## C17G10.8, SCP2 domain-containing protein, Caenorhabditis elegans

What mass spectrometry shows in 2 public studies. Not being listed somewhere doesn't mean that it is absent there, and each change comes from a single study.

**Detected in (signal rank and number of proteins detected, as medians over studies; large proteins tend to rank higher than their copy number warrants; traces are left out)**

L4 larva; #980 of 6000 (1 study)
whole body; #1200 of 5800 (2 studies, 700 to 1800)

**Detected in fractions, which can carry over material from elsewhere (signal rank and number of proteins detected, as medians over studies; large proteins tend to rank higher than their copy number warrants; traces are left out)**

L4 larva, mitochondria; #1300 of 5900 (1 study)